## Aldose 1-epimerase (galM), Bacillus subtilis

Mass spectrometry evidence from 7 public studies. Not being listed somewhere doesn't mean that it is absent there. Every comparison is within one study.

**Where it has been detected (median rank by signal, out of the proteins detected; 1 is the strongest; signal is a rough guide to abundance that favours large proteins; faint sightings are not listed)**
• spores and germinating cells; #310 of 1500 (1 study)
• spores; #410 of 1300 (1 study)
• pellicle biofilm; #700 of 2500 (1 study)
• cultured cells; #920 of 1700 (3 studies, 320 to 1200)

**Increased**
• Bacillus subtilis PY79 wild-type cells; 3% ethanol (60 min) vs untreated: 6.6× (n=3)
• Bacillus subtilis PY79 cells with clean deletion of rsbRA-rsbS and all other stressosome components; 3% ethanol (60 min) vs untreated, in stressosome deletion strain: 4.8× (n=3)
• Bacillus subtilis PY79 cells with stop codons in rsbRA and rsbS and deletion of other stressosome components; 3% ethanol (60 min) vs untreated, in rsbRA/rsbS stop-codon strain: 4.6× (n=3)
• Bacillus subtilis 168 cells grown in LB; transition phase vs late exponential phase, wild type: 2.6× (n=4)
• pellicle biofilm of Bacillus subtilis NCIB 3610; 20 h vs 8 h of biofilm growth: 1.7× (n=3)
• pellicle biofilm of Bacillus subtilis NCIB 3610; 32 h vs 8 h of biofilm growth: 2.1× (n=3)